# RPO41 DNA-directed RNA polymerase, mitochondrial in Saccharomyces cerevisiae

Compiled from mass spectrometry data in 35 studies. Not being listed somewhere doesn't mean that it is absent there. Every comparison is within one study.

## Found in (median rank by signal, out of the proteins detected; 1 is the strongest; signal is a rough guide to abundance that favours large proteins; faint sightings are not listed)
cultured cells | rank 1700 of 3700 (28 studies, middle half 1200 to 2200)

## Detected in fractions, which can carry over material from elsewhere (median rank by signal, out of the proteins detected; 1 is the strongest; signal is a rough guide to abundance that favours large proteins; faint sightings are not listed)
cultured cells, 3,000 g pellet | rank 350 of 3900 (1 study)
cultured cells, chromatin | rank 410 of 4300 (2 studies, 370 to 440)
cultured cells, 1,000 g pellet | rank 390 of 3900 (1 study)
cultured cells, 78,000 g pellet | rank 580 of 2800 (1 study)
cultured cells, 6,000 g pellet | rank 840 of 4000 (1 study)
cultured cells, nucleus | rank 820 of 3400 (1 study)

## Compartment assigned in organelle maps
mitochondrion | yeast cells

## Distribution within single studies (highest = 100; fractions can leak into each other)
fractions of cultured cells: 3,000 g pellet 100, 1,000 g pellet 72, 6,000 g pellet 27, 78,000 g pellet 23, down to 12,000 g pellet 4

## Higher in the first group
42 °C for 30 min then recovery at 25 °C vs 25 °C, in soluble fraction of Saccharomyces cerevisiae cultures: 6.2× (n=3)
ethanol vs glucose as carbon source, wild type, in Saccharomyces cerevisiae cells: 2× (n=4)
oleate vs glucose as carbon source, in whole cells of Saccharomyces cerevisiae strain BY4741: 5.2× (n=4)
37 °C vs 23 °C in wild type, in mitochondria isolated from Saccharomyces cerevisiae YPH499 cells: 1.5× (n=4)

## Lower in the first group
tunicamycin (4 h) vs untreated, in wild-type Saccharomyces cerevisiae cells grown in SCD medium: 30× (n=4)
tunicamycin (4 h) vs untreated, in rpn4 deletion cells, in wild-type Saccharomyces cerevisiae cells grown in SCD medium: 9.2× (n=4)
nitrogen limitation (C/N 30) vs carbon limitation, in Saccharomyces cerevisiae chemostat cultures at dilution rate 0.2 per hour: 1.6× (n=2)
nitrogen limitation (C/N 50) vs carbon limitation, in Saccharomyces cerevisiae chemostat cultures at dilution rate 0.2 per hour: 2.4× (n=2)
nitrogen limitation (C/N 115) vs carbon limitation, in Saccharomyces cerevisiae chemostat cultures at dilution rate 0.2 per hour: 3.1× (n=2)
Zeocin vs untreated, in wild-type cells, in chromatin fraction of alpha-factor G1-arrested Saccharomyces cerevisiae cells: 1.9× (n=3)
desiccated and rehydrated soluble fraction vs total lysate, in clarified lysate of Saccharomyces cerevisiae BY4742 cells from log-phase culture: 1.6× (n=3)
8 mM DTT (2 h) vs untreated, in whole-cell homogenate of Saccharomyces cerevisiae (strain SSY122) cells grown in SCD medium: quantified only in untreated (n=3)
2 ug/ml tunicamycin (3 h) vs untreated, in whole-cell homogenate of Saccharomyces cerevisiae (strain SSY122) cells grown in SCD medium: quantified only in untreated (n=3)
prior heat shock vs no heat shock, 1 h glucose starvation, in haploid Saccharomyces cerevisiae cells grown in SCD medium: 1.6× (n=4)

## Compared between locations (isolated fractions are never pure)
pellet vs supernatant fraction, unstressed, in high-speed sedimentation fractions of cross-linked lysate of Saccharomyces cerevisiae cells expressing Myc-tagged Tpk3: 2.1× higher (n=3)